## Homo sapiens ABCF2 ATP-binding cassette sub-family F member 2 (entries 1 to 236 of 947)

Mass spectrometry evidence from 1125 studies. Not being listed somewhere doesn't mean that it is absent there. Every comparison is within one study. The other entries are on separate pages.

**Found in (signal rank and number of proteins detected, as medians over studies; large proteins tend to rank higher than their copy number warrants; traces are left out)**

* LM2 cells — no. 170 of 7400 (1 study)
* OCI-Ly1 cells — no. 180 of 7900 (1 study)
* SNU-C5 cells (Homo sapiens with Escherichia coli) — no. 260 of 9100 (1 study)
* JJN-3 cells — no. 260 of 8400 (1 study)
* SNU-C5 cells — no. 260 of 8000 (1 study)
* MEL202 R625G-DEG cells — no. 330 of 7900 (1 study)
* 1BR3-hTERT cells — no. 320 of 7400 (1 study)
* cancer cell lines — no. 380 of 6900 (2 studies, 370 to 390)
* OV81.2 cells — no. 410 of 7200 (1 study)
* GSC456 glioblastoma stem cells — no. 440 of 7000 (1 study)
* fibroblasts (Homo sapiens with Murine respirovirus) — no. 460 of 7300 (1 study)
* MDA-MB-231-LM2 cells — no. 430 of 5600 (1 study)
* 1321N1 cells — no. 600 of 11000 (1 study)
* bladder cancer cell lines — no. 400 of 4900 (1 study)
* THP-1 macrophages (Homo sapiens with Vaccinia virus) — no. 500 of 7200 (1 study)
* foreskin fibroblasts — no. 520 of 7200 (1 study)
* 293T cells (Homo sapiens with Severe acute respiratory syndrome coronavirus 2) — no. 540 of 7600 (1 study)
* HFFF-TERT fibroblasts (Homo sapiens with Human betaherpesvirus 5) — no. 520 of 7000 (2 studies, 430 to 620)
* lymphoma cell lines — no. 610 of 9100 (1 study)
* RKO cells — no. 460 of 5200 (9 studies, middle half 370 to 530)
* MCF7 and T47D cells — no. 560 of 7400 (1 study)
* T-REx-293 cells — no. 550 of 7100 (2 studies, 520 to 570)
* OV231 cells — no. 570 of 7200 (1 study)
* HFFF-TERT fibroblasts (Homo sapiens with Vaccinia virus) — no. 560 of 6900 (2 studies, 520 to 610)
* cultured breast cell line — no. 580 of 6900 (1 study)
* HEK293T cells (Homo sapiens with Severe acute respiratory syndrome coronavirus 2) — no. 510 of 5200 (1 study)
* NALM-6 cells — no. 650 of 8100 (1 study)
* fibroblasts (Homo sapiens with Human betaherpesvirus 5) — no. 600 of 6900 (1 study)
* SCC13 cells — no. 480 of 4400 (1 study)
* HFFF-TERT fibroblasts — no. 610 of 6900 (2 studies, 580 to 640)
* KMS-34 cells — no. 500 of 4700 (1 study)
* RC-K8 cells — no. 650 of 7800 (1 study)
* ovarian clear cell carcinoma cells — no. 580 of 6100 (1 study)
* cultured cancer cells — no. 680 of 8300 (1 study)
* mesangial cells — no. 640 of 6800 (1 study)
* rectal cancer — no. 500 of 4000 (1 study)
* PEO1 cells — no. 630 of 6300 (1 study)
* urothelial cells (Homo sapiens with BK polyomavirus) — no. 690 of 7500 (1 study)
* renal proximal tubular epithelial cells (Homo sapiens with BK polyomavirus) — no. 690 of 7500 (1 study)
* SUM159PT cells — no. 600 of 5600 (5 studies, 420 to 960)
* GP2d cells — no. 640 of 6200 (1 study)
* A549 cells (Homo sapiens with Human adenovirus C serotype 5) — no. 610 of 5600 (1 study)
* renal proximal tubular epithelial cells — no. 720 of 7500 (1 study)
* urothelial cells — no. 720 of 7500 (1 study)
* intrahepatic cholangiocarcinoma cell lines — no. 440 of 2700 (1 study)
* kidney tubular epithelial cells — no. 810 of 9200 (1 study)
* MOLT-4 cells — no. 630 of 5600 (2 studies, 500 to 770)
* LS1034 cells — no. 760 of 7900 (1 study)
* NCH82 cells — no. 440 of 2600 (1 study)
* K562 cells — no. 690 of 5900 (23 studies, middle half 460 to 880)
* DAOY cells — no. 700 of 5900 (2 studies, 490 to 920)
* OCI-AML5 cells — no. 700 of 5900 (1 study)
* embryoid bodies — no. 780 of 7200 (1 study)
* U1 cells (Homo sapiens with Human immunodeficiency virus 1) — no. 740 of 6400 (1 study)
* HPNE cells — no. 660 of 4900 (1 study)
* SD-1 cells — no. 710 of 5700 (1 study)
* low-grade serous ovarian cancer cells — no. 550 of 3400 (1 study)
* KG-1 cells — no. 740 of 6000 (1 study)
* GAMG cells — no. 810 of 7000 (2 studies, 690 to 920)
* HUVEC — no. 780 of 6500 (5 studies, 660 to 2100)
* KM12 cells — no. 720 of 5500 (2 studies, 480 to 960)
* Flp-In 293 cells — no. 860 of 7700 (1 study)
* SIG-M5 cells — no. 750 of 5800 (1 study)
* A549-ACE2 cells (Homo sapiens with Severe acute respiratory syndrome coronavirus 2) — no. 740 of 5700 (3 studies, 610 to 1300)
* HMy2.C1R cells — no. 870 of 7700 (1 study)
* HUVEC-CS cells — no. 780 of 5900 (1 study)
* articular chondrocytes — no. 860 of 7200 (1 study)
* NCI-H929 cells — no. 930 of 8500 (1 study)
* Huh7 cells (Homo sapiens with MERS coronavirus) — no. 840 of 6900 (1 study)
* BJ-5ta cells — no. 820 of 6400 (1 study)
* MNT-1 cells — no. 780 of 5800 (2 studies, 540 to 1000)
* HaCaT cells (Homo sapiens with Human alphaherpesvirus 1) — no. 780 of 5800 (1 study)
* trophectoderm-like cells — no. 960 of 8600 (1 study)
* JeKo-1 cells — no. 770 of 5500 (1 study)
* RS4;11 cells — no. 800 of 5800 (1 study)
* TEX cells — no. 860 of 6800 (1 study)
* tumor pericytes — no. 790 of 5600 (1 study)
* BLM cells — no. 930 of 7700 (1 study)
* fibroblasts (Homo sapiens with human cytomegalovirus) — no. 870 of 6600 (1 study)
* HT-29 cells — no. 920 of 7100 (6 studies, 200 to 1700)
* U-87 MG cells — no. 780 of 5200 (4 studies, 450 to 1600)
* MM6 cells — no. 840 of 5900 (1 study)
* 451Lu cells — no. 680 of 4000 (1 study)
* HEK293T cells — no. 790 of 5200 (47 studies, middle half 580 to 1000)
* spleen — no. 630 of 3200 (1 study)
* iPSC-derived endothelial cells — no. 900 of 6700 (1 study)
* WM239A cells — no. 930 of 7200 (1 study)
* T2 cells — no. 760 of 4700 (1 study)
* SNU-423 cells — no. 900 of 6600 (1 study)
* NCI-H1975 cells — no. 830 of 5500 (2 studies, 680 to 980)
* SW1990 cells — no. 950 of 7000 (1 study)
* cervical squamous cell carcinoma cells — no. 900 of 6300 (1 study)
* HCCLM3 cells — no. 870 of 5800 (1 study)
* Hs 578T cells — no. 860 of 5600 (2 studies, 640 to 1100)
* PL-21 cells — no. 870 of 5700 (1 study)
* A-498 cells — no. 840 of 5300 (2 studies, 840 to 850)
* UT-7 cells — no. 880 of 5900 (1 study)
* Kasumi-1 cells — no. 780 of 4500 (3 studies, 550 to 1000)
* HL-60 cells — no. 790 of 4600 (6 studies, 310 to 1400)
* NCI-H1650 cells — no. 670 of 3300 (1 study)
* Mono-Mac-6 cells — no. 910 of 6000 (1 study)
* 293T cells — no. 870 of 5400 (2 studies, 540 to 1200)
* HAP1 cells — no. 990 of 7000 (12 studies, middle half 720 to 1300)
* A549-ACE2 cells — no. 890 of 5700 (3 studies, 580 to 1300)
* PLB-985 cells — no. 920 of 5900 (1 study)
* A549 cells — no. 940 of 6200 (28 studies, middle half 800 to 1200)
* HEK293 Flp-In cells — no. 1100 of 8400 (1 study)
* LNCaP AI cells — no. 990 of 6700 (1 study)
* SW480 and SW620 cells — no. 730 of 3700 (1 study)
* luminal progenitor cells — no. 920 of 5800 (1 study)
* lymphoblastoid cells — no. 730 of 3600 (2 studies, 510 to 960)
* urothelial tumoroids — no. 750 of 3800 (1 study)
* Ramos cells — no. 820 of 4500 (5 studies, 550 to 950)
* OECM-1 cells — no. 1000 of 6700 (1 study)
* MRC-5 cells — no. 730 of 3500 (1 study)
* H4 cells — no. 880 of 5100 (1 study)
* N/TERT keratinocytes — no. 840 of 4700 (1 study)
* KG-1a cells — no. 950 of 6000 (1 study)
* cancer-associated fibroblasts — no. 1000 of 6700 (2 studies, 500 to 1500)
* D283 Med cells — no. 1200 of 9600 (1 study)
* dermal microvascular endothelial cells — no. 1000 of 6700 (2 studies, 890 to 1100)
* Huh7 cells (Homo sapiens with SARS coronavirus) — no. 1000 of 6500 (1 study)
* AC16 cells — no. 1000 of 6500 (2 studies, 810 to 1200)
* H1792 cells — no. 670 of 2900 (1 study)
* EOL-1 cells — no. 960 of 5900 (1 study)
* MFM223 and MDA-MB-231 cells — no. 1100 of 6900 (1 study)
* MIA PaCa-2 cells — no. 950 of 5600 (10 studies, middle half 860 to 1000)
* SiHa cells (Homo sapiens with Human papillomavirus type 16) — no. 790 of 3900 (1 study)
* EA.hy926 cells — no. 1100 of 7900 (2 studies, 770 to 1500)
* Expi293F cells — no. 740 of 3400 (1 study)
* LP-1 cells — no. 1200 of 8100 (1 study)
* ML-2 cells — no. 980 of 5800 (1 study)
* SK-MEL-147 cells — no. 1200 of 8000 (1 study)
* A549 cells (Homo sapiens with Influenza A virus) — no. 1100 of 7100 (4 studies, 720 to 1200)
* SK-N-BE(2) cells (Homo sapiens with Human alphaherpesvirus 3) — no. 970 of 5600 (1 study)
* Panc 10.05 cells — no. 960 of 5500 (1 study)
* OCI-AML3 cells — no. 860 of 4300 (3 studies, 500 to 1200)
* U937 cells — no. 960 of 5400 (6 studies, 620 to 1200)
* MDA-MB-231 cells — no. 890 of 4600 (36 studies, middle half 710 to 1200)
* trophoblast stem cells — no. 940 of 5200 (2 studies, 890 to 1000)
* OPM-2 cells — no. 1200 of 8100 (1 study)
* RD cells (Homo sapiens with Enterovirus A71) — no. 680 of 2600 (1 study)
* glioma stem cells — no. 1100 of 7000 (3 studies, 920 to 1500)
* colon cancer cells — no. 1000 of 6100 (1 study)
* PC-3 and PC-3M cells — no. 680 of 2600 (1 study)
* WM-266-4 cells — no. 660 of 2500 (1 study)
* LM3 cells — no. 970 of 5300 (1 study)
* SW620 cells — no. 960 of 5000 (6 studies, 530 to 1300)
* HCT116 cells — no. 1000 of 5400 (31 studies, middle half 770 to 1400)
* U251 cells — no. 1000 of 5400 (3 studies, 800 to 1400)
* KM12L4a cells — no. 1000 of 5600 (1 study)
* naive pluripotent stem cells — no. 890 of 4300 (1 study)
* blastocyst — no. 1000 of 5800 (1 study)
* WPMY-1 cells — no. 760 of 3100 (1 study)
* RERF-LC-KJ cells — no. 780 of 3300 (1 study)
* brain endothelial cells — no. 1300 of 8500 (1 study)
* cholangiocytes — no. 1200 of 7500 (1 study)
* olfactory neuroepithelial cells — no. 740 of 2900 (1 study)
* SK-MEL-239 cells — no. 940 of 4700 (1 study)
* NB1 cells — no. 1300 of 8300 (2 studies, 710 to 1800)
* SW480 cells — no. 1100 of 6500 (9 studies, middle half 830 to 1200)
* MD55A3 cells — no. 1200 of 7700 (1 study)
* HFFF-TERT fibroblasts (Homo sapiens with human cytomegalovirus) — no. 1100 of 5800 (1 study)
* A1847 cells — no. 920 of 4400 (1 study)
* K029A cells — no. 1100 of 6600 (1 study)
* ACHN cells — no. 820 of 3400 (1 study)
* OCI-AML2 cells — no. 1000 of 5200 (2 studies, 940 to 1100)
* A549 cells (Homo sapiens with Severe acute respiratory syndrome coronavirus 2) — no. 900 of 4100 (4 studies, 580 to 1200)
* A375 cells — no. 1100 of 5900 (14 studies, middle half 930 to 1300)
* breast cell lines — no. 690 of 2300 (1 study)
* A549 cells (Homo sapiens with Influenza B virus) — no. 1000 of 5300 (1 study)
* MDA-MB-468 cells — no. 1100 of 5600 (5 studies, 740 to 1300)
* meibomian gland carcinoma cells — no. 880 of 3800 (1 study)
* pluripotent stem cells — no. 1100 of 5600 (1 study)
* 92-1 cells — no. 780 of 2900 (1 study)
* NCI-H1568 cells — no. 1200 of 7200 (1 study)
* UM-UC-3 cells — no. 930 of 4100 (2 studies, 650 to 1200)
* KBM-7 cells — no. 1300 of 7500 (1 study)
* A549-hACE2 cells (Homo sapiens with Severe acute respiratory syndrome coronavirus 2) — no. 1200 of 6700 (1 study)
* THP-1 cells (Homo sapiens with Semliki Forest virus) — no. 1000 of 4900 (1 study)
* Jurkat cells — no. 1200 of 6200 (17 studies, middle half 1000 to 1400)
* PC-3 cells — no. 1200 of 6400 (9 studies, middle half 990 to 1300)
* RPMI-8226 cells — no. 1000 of 4900 (3 studies, 570 to 1500)
* SK-N-BE(2) cells — no. 1200 of 6600 (2 studies, 1100 to 1300)
* HBEC3-KT cells — no. 1000 of 4600 (1 study)
* SUIT-2 cells — no. 740 of 2500 (1 study)
* HFFF2 cells (Homo sapiens with Human betaherpesvirus 5) — no. 1200 of 6800 (1 study)
* KM12C cells — no. 1200 of 6800 (1 study)
* A375R cells — no. 1100 of 5600 (1 study)
* OVCAR-3 cells — no. 1400 of 8700 (2 studies, 820 to 1900)
* neuroblastoma cells — no. 920 of 3800 (1 study)
* MOLM-13 cells — no. 1000 of 4800 (4 studies, 380 to 1500)
* MM.1S cells — no. 1100 of 5600 (8 studies, middle half 830 to 1300)
* HEK293 cells — no. 1200 of 5900 (49 studies, middle half 860 to 1400)
* Panc-1 cells — no. 1200 of 5900 (7 studies, 680 to 1700)
* giant cell tumor of bone cells — no. 1300 of 7000 (1 study)
* Caki-1 cells — no. 880 of 3400 (1 study)
* T-ALL cells — no. 1300 of 7500 (1 study)
* BT-549 cells — no. 1200 of 5900 (4 studies, 590 to 1700)
* ES-2 cells — no. 1100 of 4800 (1 study)
* Ewing sarcoma xenograft tumors (Homo sapiens with Mus musculus) — no. 1100 of 5600 (1 study)
* synovial membrane — no. 1300 of 7000 (1 study)
* OKF6/TERT1 cells — no. 990 of 4100 (1 study)
* SK-N-SH cells (Homo sapiens with Severe acute respiratory syndrome coronavirus 2) — no. 1100 of 4600 (1 study)
* bone marrow-derived mesenchymal stromal cells — no. 400 of 650 (1 study)
* kidney endothelial cells — no. 1400 of 8500 (1 study)
* A549-hACE2 cells — no. 1300 of 6700 (1 study)
* HT-1080 cells — no. 1100 of 5000 (5 studies, 900 to 2000)
* JSQ-3 cells — no. 890 of 3300 (1 study)
* EGI-1 cells — no. 1200 of 5800 (1 study)
* H1299 cells — no. 1300 of 7300 (3 studies, 760 to 1900)
* melanoma — no. 1400 of 7400 (2 studies, 850 to 1800)
* Ewing sarcoma cells — no. 1300 of 7300 (1 study)
* A431 cells — no. 1400 of 7900 (3 studies, 1100 to 1400)
* valve interstitial cells — no. 1400 of 7600 (1 study)
* hTERT RPE-1 cells — no. 1300 of 7100 (3 studies, 750 to 1400)
* C-33 A cells — no. 580 of 1400 (1 study)
* triple-negative breast cancer cells — no. 750 of 2300 (1 study)
* urothelial tumor cells — no. 970 of 3700 (1 study)
* HFF-1 cells (Homo sapiens with Human betaherpesvirus 5) — no. 1100 of 5100 (1 study)
* MV4-11 cells — no. 1300 of 6300 (6 studies, 950 to 1800)
* lung endothelial cells — no. 1500 of 8500 (1 study)
* pancreatic cancer cells — no. 1300 of 6300 (3 studies, 1200 to 1300)
* A673 cells — no. 1200 of 5900 (2 studies, 870 to 1600)
* Huh7 cells — no. 1400 of 7300 (10 studies, middle half 980 to 2000)
* CHP-212 cells — no. 710 of 1900 (1 study)
* N/TERT-1 keratinocytes — no. 1300 of 6900 (1 study)
* LS180 cells — no. 1700 of 11000 (1 study)
* BT-20 cells — no. 1300 of 6000 (2 studies, 1200 to 1300)
* NB4 cells — no. 1100 of 4900 (2 studies, 870 to 1400)
* LN-229 cells — no. 880 of 2900 (1 study)
* embryonic stem cells — no. 1400 of 7100 (6 studies, 620 to 2500)
* ARPE-19 cells — no. 1300 of 6600 (2 studies, 1100 to 1600)
* LNCaP cells — no. 1300 of 6100 (6 studies, 910 to 2300)
* stem cell-derived cerebral organoids — no. 1200 of 5600 (1 study)
* osteosarcoma cells — no. 1400 of 7100 (1 study)